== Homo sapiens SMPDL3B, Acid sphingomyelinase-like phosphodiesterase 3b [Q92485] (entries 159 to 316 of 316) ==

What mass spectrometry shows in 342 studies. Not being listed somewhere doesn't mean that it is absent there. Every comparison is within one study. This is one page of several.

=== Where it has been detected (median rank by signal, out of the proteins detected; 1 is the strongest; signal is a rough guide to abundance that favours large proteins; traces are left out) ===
- foreskin fibroblasts  rank 6200 of 8800 (1 study)
- SK-MEL-28 cells  rank 7100 of 11000 (1 study)
- 1321N1 cells  rank 7200 of 11000 (1 study)

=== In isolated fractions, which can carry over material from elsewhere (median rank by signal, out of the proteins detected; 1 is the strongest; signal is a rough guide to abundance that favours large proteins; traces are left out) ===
- RPMI 8226 cells, cell surface  rank 96 of 2900 (2 studies, 57 to 140)
- K562 cells, SMA-resistant membranes  rank 56 of 710 (1 study)
- HL-60 cells, SMA-resistant membranes  rank 80 of 1400 (1 study)
- OVCAR-8 cells, cell surface  rank 100 of 1300 (1 study)
- NCI-H358 tumoroids, extracellular matrix extract  rank 190 of 2500 (1 study)
- plasma cells, cell surface  rank 250 of 3500 (1 study)
- endometrial tumor, extracellular vesicles  rank 130 of 900 (1 study)
- amniotic fluid, extracellular vesicles  rank 260 of 3400 (3 studies, 180 to 420)
- T128 cells, cell surface  rank 300 of 2800 (1 study)
- pancreatic cancer cell lines, cell surface  rank 370 of 3600 (1 study)
- BJAB cells, cell surface  rank 190 of 940 (1 study)
- MCF10A cells, extracellular vesicles  rank 290 of 2100 (1 study)
- HCT116 cells, membranes  rank 400 of 3800 (1 study)
- wastewater, soluble fraction (Homo sapiens with Sus scrofa with Gallus gallus with Bos taurus with Rattus norvegicus with Mus musculus)  rank 160 of 620 (1 study)
- PLB-985 cells, extracellular vesicles (Homo sapiens with Aspergillus fumigatus)  rank 280 of 1500 (1 study)
- PLB-985 cells, extracellular vesicles  rank 290 of 1500 (1 study)
- ascites, extracellular vesicles  rank 420 of 2900 (1 study)
- MDA-MB-231 cells, extracellular vesicles  rank 350 of 2000 (1 study)
- Caco-2 cells, extracellular vesicles  rank 360 of 1700 (1 study)
- lung adenocarcinoma cell lines, membranes  rank 460 of 2200 (1 study)
- LNCaP cells, extracellular vesicles  rank 630 of 3800 (1 study)
- urine, extracellular vesicles  rank 470 of 2200 (4 studies, 440 to 840)
- MM.1S cells, cell surface  rank 550 of 2900 (1 study)
- AMO-1 cells, cell surface  rank 600 of 3300 (3 studies, 420 to 950)
- SK-BR-3 cells, membranes  rank 550 of 2500 (1 study)
- HEK293T cells, extracellular vesicles  rank 510 of 2100 (2 studies, 490 to 520)
- U2OS cells, mitochondrial membranes  rank 720 of 3600 (1 study)
- induced pluripotent stem cells, mitochondria-enriched membranes  rank 740 of 3300 (1 study)
- KG-1a cells, SMA-resistant membranes  rank 670 of 2700 (1 study)
- COLO 205 cells, extracellular vesicles  rank 610 of 2100 (1 study)
- nasal epithelial cells, mucus  rank 930 of 4000 (1 study)
- Expi293F cells, extracellular vesicles  rank 810 of 2900 (1 study)
- PNT2 cells, membranes  rank 860 of 3000 (1 study)
- LAPC-4 cells, extracellular vesicles  rank 1300 of 5600 (1 study)
- bronchial epithelial cells, mucus  rank 1100 of 4000 (1 study)
- LS1034 cells, culture medium  rank 1400 of 5700 (1 study)

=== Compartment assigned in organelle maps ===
- plasma membrane  U2OS cells, HEK293 cells
- endoplasmic reticulum, including peroxisome (UniProt gives secreted and cell membrane)  HCC827 cells

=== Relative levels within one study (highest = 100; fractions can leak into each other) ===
- prostate cancer cell lines 100, endometrium cancer cell lines 43, ovary cancer cell lines 24, stomach cancer cell lines 18, down to thyroid cancer cells 4
- SK-BR-3 cells 100, HCC70 cells 71, HCC1187 cells 71, LCC2 cells 66, down to HCC1569 cells 27
- T47D cells 100, HCC1143 cells 61, HCC38 cells 60, SUM149PT cells 39, down to CAL-51 cells 25
- HCC2157 cells 100, MDA-MB-453 cells 80, HCC1599 cells 74, MDA-MB-468 cells 70, down to BT-549 cells 36
- induced pluripotent stem cells 100, embryoid bodies 20, foreskin fibroblasts 7
- induced pluripotent stem cells 100, HT-29 cells 42, RKO cells 17
- embryonic stem cells 100, embryoid bodies 49, foreskin fibroblasts 18
- embryonic stem cells 100, embryoid bodies 62, foreskin fibroblasts 25
- Kasumi-1 cells 100, SKM-1 cells 71, PLB-985 cells 51, ME-1 cells 14, down to THP-1 cells 2
- TANOUE cells 100, LC4-1 cells 59, CCRF-CEM cells 54, PEER cells 52, down to REH cells 8
- MDA-MB-453 cells extracellular vesicles 100, ZR-75 cells extracellular vesicles 72, MCF7 cells extracellular vesicles 17, MDA-MB-231 cells extracellular vesicles 12
- TT cells 100, KYSE-270 cells 37, SU.86.86 cells 22, COR-L24 cells 6
- SK-BR-3 cells membranes 100, PNT2 cells membranes 69, Caco-2 cells membranes 23
- induced pluripotent stem cells 100
- HEK293T cells 100, HCT116 cells 91, U2OS cells 60, RPE1 cells 21
- LNCaP cells 100, MCF7 cells 32, U2OS cells 26, HEK293 cells 12, down to A549 cells 1
- NCI-H1437 cells culture medium 100, NCI-H1975 cells culture medium 83, NCI-H23 cells culture medium 31

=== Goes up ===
- human A431 epidermoid carcinoma cells | gefitinib (48 h) vs untreated, both with control siRNA | 1.4× (n=3)
- human A431 epidermoid carcinoma cells | gefitinib (48 h) vs untreated, both with BCL6 siRNA | 1.4× (n=3)
- human A549 lung adenocarcinoma cells | bleomycin (60 ug/mL, 72 h) vs DMSO control | 2.3× (n=5)
- human A549 lung carcinoma cells | cisplatin vs dimethylformamide vehicle | 1.6× (n=5)
- goblet cells of human colon organoids grown in vitro vs stem cells of human colon organoids grown in vitro | goblet cells vs stem cells | 1.6× (n=3)
- colorectal carcinoma tissue vs colorectal adenoma tissue | colorectal cancer vs adenoma | 1.5× (n=30)
- laser-microdissected epithelial cells from human fallopian tube lesions and high-grade serous carcinoma | invasive carcinoma vs FOXJ1-negative epithelium | 5.4× (n=6)
- human H1944 lung adenocarcinoma cells grown after hormone deprivation | hydrocortisone (2.75 µM, 48 h) vs vehicle | 1.9× (n=3)
- human HEK293 cells | ATP5F1B knockout vs wild type | 2.2× (n=3)
- human HEK293 cells | SDHA knockout vs control | 2.5× (n=3)
- human HEK293T cells | chronic heat stress 39 °C for 4 days vs 37 °C, wild type | 1.5× (n=3)
- human HEK293T cells | chronic heat stress 39 °C for 4 days vs 37 °C, Hsp90β knockout | 1.8× (n=3)
- extracellular vesicles from human HEK-293T cells | TSPAN2 overexpression vs CD63 overexpression | 1.6× (n=3)
- human HEK293T cells | DMAC1 knockout vs wild type | 1.5× (n=3)
- human HEK293T cells | TIMMDC1 knockout vs wild type | 1.8× (n=3)
- human HT29 colorectal cancer cells | PHD2 and GSTP1 double knockout vs control | 1.9× (n=3)
- human induced pluripotent stem cells 201B7 vs human dermal fibroblasts HDF1388 in culture | iPSC 201B7 vs parental dermal fibroblasts | quantified only in iPSC (n=3)
- human iPSC-derived cardiomyocytes | day 60 vs day 5 of maturation, wild type | 2.8× (n=3)
- lung tissue of non-small cell lung cancer patients | lung tumor vs normal tumor-adjacent tissue | 2× (n=25)
- human OE33 oesophageal adenocarcinoma cells | radioresistant OE33R vs parental radiosensitive OE33P | 3.5× (n=4)
- human PANC-1 pancreatic cancer cells | RMC-7977 (168 h) vs DMSO | 3.3× (n=3)
- human PaTu-8902 pancreatic cancer cells | 5 uM brequinar (24 h) vs DMSO | 1.3× (n=3)
- human PaTu-8902 pancreatic cancer cells | 500 nM brequinar (7 days) vs DMSO | 2.5× (n=3)
- human PaTu-8902 pancreatic cancer cells | 5 uM brequinar (7 days) vs DMSO | 2.3× (n=3)
- human PaTu-8988T pancreatic cancer cells | 5 uM brequinar (24 h) vs DMSO | 1.6× (n=3)
- human SW620 colorectal adenocarcinoma cells | Pladienolide B (1.5 nM, 48 h) vs untreated | 1.3× (n=3)
- urine of adult people | CKD stage 3 vs healthy controls | 3.4× (n=6)
- human WERI-RB1 retinoblastoma cells | etoposide-resistant WERI-ETOR vs parental WERI-RB1 | quantified only in WERI-ETOR (n=5)

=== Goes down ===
- human cerebral organoids derived from stem cells | day 25 vs day 0 of differentiation | 4.1× (n=4)
- human cerebral organoids derived from stem cells | day 43 vs day 0 of differentiation | 7.1× (n=4)
- human cerebral organoids derived from stem cells | day 70 vs day 0 of differentiation | 6.1× (n=4)
- human cerebral organoids derived from stem cells | day 120 vs day 0 of differentiation | 5.1× (n=4)
- colorectal cancer patient-derived organoid cells expanded in culture | interferon gamma (600 ng/ml, 48 h) vs DMSO vehicle control | 1.4× (n=3)
- 10-week cortical organoids differentiated from human induced pluripotent stem cells vs human induced pluripotent stem cells (UCLiOO017-A-1 line) | cortical organoids (IDMA medium) vs undifferentiated iPSCs | quantified only in iPSC (n=3)
- embryoid bodies differentiated from human hi12 iPSCs vs human hi12 induced pluripotent stem cells | embryoid bodies vs iPSCs | 4.7× (n=3)
- embryoid bodies differentiated from human H9 embryonic stem cells vs human H9 embryonic stem cells | embryoid body differentiation vs undifferentiated stem cells | 2.1× (n=3)
- embryoid bodies differentiated from human HS980 embryonic stem cells vs human HS980 embryonic stem cells | embryoid body differentiation vs undifferentiated stem cells | 1.6× (n=3)
- human EW-7 Ewing sarcoma cells with doxycycline-inducible EWSR1-FLI1 shRNA | doxycycline-induced EWSR1-FLI1 knockdown vs untreated | 1.5× (n=3)
- human HCC827 lung adenocarcinoma cells | gefitinib-resistant HCC827/GR vs parental HCC827 | 2.5× (n=3)
- lysosomes purified from human HEK293T cells | LYSET knockout vs wild type | 1.8× (n=3)
- induced hepatocytes differentiated from human iPSCs in culture vs human induced pluripotent stem cells | induced hepatocytes vs iPSCs, both control | quantified only in iPSC control (n=5)
- human hiPSC-derived Ngn2-induced neurons vs human hiPSCs | Ngn2-induced neurons (18 days) vs hiPSCs | 20× (n=2)
- H9 human embryonic stem cells differentiating into induced neurons by NGN2 induction | day 1 vs day 0 of neuronal differentiation | 1.5× (n=2)
- H9 human embryonic stem cells differentiating into induced neurons by NGN2 induction | day 2 vs day 0 of neuronal differentiation | 3.1× (n=2)
- H9 human embryonic stem cells differentiating into induced neurons by NGN2 induction | day 4 vs day 0 of neuronal differentiation | 6.2× (n=2)
- H9 human embryonic stem cells differentiating into induced neurons by NGN2 induction | day 6 vs day 0 of neuronal differentiation | 11× (n=2); this study has 3 more such comparisons
- human iPSC-derived NGN2-induced glial-free excitatory neurons (igNeurons) differentiated from iPSCs | day 40 neurons vs undifferentiated iPSCs | 2.2× (n=3)
- human iPSC-derived cells carrying doxycycline-inducible NGN2, cultured feeder-free | day 7 of neuronal induction vs undifferentiated iPSCs | 8.7× (n=3)
- human iPSC-derived cells carrying doxycycline-inducible NGN2, cultured feeder-free | day 14 of neuronal induction vs undifferentiated iPSCs | 8.9× (n=3)
- human induced pluripotent stem cells differentiated into keratinocytes in culture | day 17 of differentiation vs day 0 | 5.7× (n=5)
- human KOLF2.1J iPSCs differentiated into neurons in culture | day 21 of neuronal differentiation vs undifferentiated iPSCs | 530× (n=5)
- human NGN3-inducible iPSC-derived neurons (NGN3m line) differentiated in culture | day 3 vs day 0 of doxycycline-induced NGN3 differentiation | quantified only in Day 0 (n=3)
- human NGN3-inducible iPSC-derived neurons (NGN3m line) differentiated in culture | day 5 vs day 0 of doxycycline-induced NGN3 differentiation | quantified only in Day 0 (n=3)
- human Ff-I01 iPSCs differentiated into hepatocyte-like cells in 2D culture | day 4 of differentiation vs day 0 iPSCs | 3.9× (n=2)
- human Ff-I01 iPSCs differentiated into hepatocyte-like cells in 2D culture | day 7 of differentiation vs day 0 iPSCs | 3.8× (n=3)
- human Ff-I01 iPSCs differentiated into hepatocyte-like cells in 2D culture | day 9 of differentiation vs day 0 iPSCs | 3.1× (n=3)
- human Ff-I01 iPSCs differentiated into hepatocyte-like cells in 2D culture | day 11 of differentiation vs day 0 iPSCs | 3.6× (n=3); this study has 3 more such comparisons
- human JMSU1 bladder cancer cells | erdafitinib-resistant vs parental | 2.1× (n=3)
- membrane proteins from human lung adenocarcinoma cell lines | CL1-5 cell line vs CL1-0 cell line | quantified only in CL1-0 (n=3)
- early-stage non-small cell lung cancer tumours | squamous cell carcinoma vs adenocarcinoma | 1.6× (n=32)
- early-stage non-small cell lung cancer tumours | large cell neuroendocrine carcinoma vs adenocarcinoma | 1.7× (n=10)
- primary non-small cell lung tumours from patients | squamous cell carcinoma vs adenocarcinoma | 2.7× (n=24)
- human MCF7 breast cancer cells | long-term estrogen-deprived (LTED) vs parental, both serum-starved and unstimulated | 6.4× (n=3)
- human MCF7 breast cancer cells | tamoxifen-resistant (TAMR) vs parental, both serum-starved and unstimulated | 7.3× (n=3)
- human MCF7 breast cancer cells | long-term estrogen-deprived (LTED) cells in their own estrogen-free medium vs parental cells in normal medium | 7.1× (n=3)
- human MCF7 breast cancer cells | tamoxifen-resistant (TAMR) cells with 4-hydroxytamoxifen vs parental cells in normal medium | 5.7× (n=3)
- human MCF7 breast cancer cells | long-term estrogen deprivation vs parental regular medium | 5.7× (n=3)
- 3D neural stem cell spheroids derived from human SBAD2 iPSCs by neural induction vs human SBAD2 induced pluripotent stem cells | day 21 neural stem cells vs day 0 iPSCs | quantified only in hiPSC D0 (n=5)
- formalin-fixed paraffin-embedded pancreas tissue from people | acinar cell carcinoma vs normal | 3.7× (n=9)
- formalin-fixed paraffin-embedded pancreas tissue from people | pancreatoblastoma vs normal | 4.4× (n=9)
- formalin-fixed paraffin-embedded pancreas tissue from people | pancreatic ductal adenocarcinoma vs normal | 5.4× (n=9)
- pancreatic cells differentiated in vitro from human embryonic stem cell line HUES8 | day 59 duct-like organoids vs day 13 pancreatic progenitors | 1.5× (n=3)
- human PSN1 pancreatic cancer cells | JNJ-64619178 plus indisulam (96 h) vs DMSO | 1.6× (n=8)
- human induced pluripotent stem cell-derived retinal pigment epithelium monolayers | 48 h after enzymatic dissociation vs undissociated monolayer | 1.5× (n=3)
- human pluripotent stem cells differentiating into cerebral organoids | 4 days vs 0 min of differentiation | 3.3× (n=4)
- human pluripotent stem cells differentiating into cerebral organoids | 8 days vs 0 min of differentiation | 4.1× (n=4)

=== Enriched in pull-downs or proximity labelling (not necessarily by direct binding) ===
- lysosome immunoprecipitations from human 293T cells expressing tagged TMEM192 | TMEM192-3xHA vs TMEM192-2xFLAG IP, in parental cells | 14× (n=4)
- lysosome immunoprecipitations from human 293T cells expressing tagged TMEM192 | TMEM192-3xHA vs TMEM192-2xFLAG IP, in TECPR2 mutant cells | 17× (n=4)
- cell surface of human 293T cells | biotinylated glycoproteins vs non-biotinylated background, TECPR2 mutant cells | 100× (n=4)
- anti-FLAG pull-downs from human Huh7 cells expressing FLAG-tagged dengue virus envelope protein | wild-type envelope pull-down vs control pull-down | 7.8× (n=3)
- anti-FLAG pull-downs from human Huh7 cells expressing FLAG-tagged dengue virus envelope protein | E273T envelope pull-down vs control pull-down | 15× (n=3)
- anti-MFN2 immunoprecipitations from human MShef11 embryonic stem cells vs anti-IgG control immunoprecipitations from human MShef11 embryonic stem cells | MFN2 pull-down vs IgG control pull-down, in wild-type cells | 2× (n=3)
- streptavidin pull-downs of newly synthesized extracellular matrix proteins from human NCI-H358 lung carcinoma cell tumoroids | Ac4GalNAz-labelled pull-down vs vehicle (DMSO) pull-down | 3.6× (n=4)
- primary high-grade serous ovarian cancer cells derived from patient ascites and cultured ex vivo | 3D spheres enriched for cancer stem cells vs adherent 2D culture | 2.3× (n=10)

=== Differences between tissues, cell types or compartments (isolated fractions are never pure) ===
- extracellular vesicles isolated by density gradient from postmortem brain tissue of individuals with Alzheimer's disease | density fraction 4 (endo-lysosomal-enriched EVs) vs fraction 1 (plasma membrane-enriched EVs) | 2.3× lower (n=8)
- extracellular vesicles isolated by density gradient from postmortem brain tissue of individuals with Alzheimer's disease | density fraction 8 vs fraction 1 | 4.1× lower (n=5)
- conditioned medium of human DiFi colorectal cancer cells | exomeres vs extracellular vesicle pellet, 2D culture | 11× lower (n=3)
- conditioned medium of human DiFi colorectal cancer cells | supermeres vs extracellular vesicle pellet, 2D culture | quantified only in EV pellet 2D (n=3)
- conditioned medium of human DiFi colorectal cancer cells grown in a 3D hollow-fiber bioreactor | heavy EVs vs small EVs | quantified only in Small EVs (n=4)
- conditioned medium of human DiFi colorectal cancer cells grown in a 3D hollow-fiber bioreactor | non-vesicular fraction vs small EVs | quantified only in Small EVs (n=4)
- Homo sapiens | embryonic stem cells vs foreskin fibroblasts | quantified only in hESCs (n=3)
- Homo sapiens | fibroblasts vs iPSCs | 13× lower (n=3)
- Homo sapiens | foreskin fibroblasts vs H9 embryonic stem cells | 5.5× lower (n=3)
- Homo sapiens | foreskin fibroblasts vs HS980 embryonic stem cells | 4× lower (n=3)
- Homo sapiens | HT-29 cells vs iPSCs | 2.4× lower (n=3)
- Homo sapiens | HUVECs vs iPSCs | quantified only in iPSC (n=3)
- Homo sapiens | hiPS cells vs HEK293 cells, both carrying inducible KRAB-dCas9 | 6.6× higher (n=3)
- Homo sapiens extracellular vesicles | MDA-MB-453 exosomes vs MCF7 exosomes | 5.7× higher (n=4)
- Homo sapiens | islets vs exocrine tissue, non-pregnant | 3.2× lower (n=6)
- Homo sapiens | RKO cells vs iPSCs | 5.9× lower (n=3)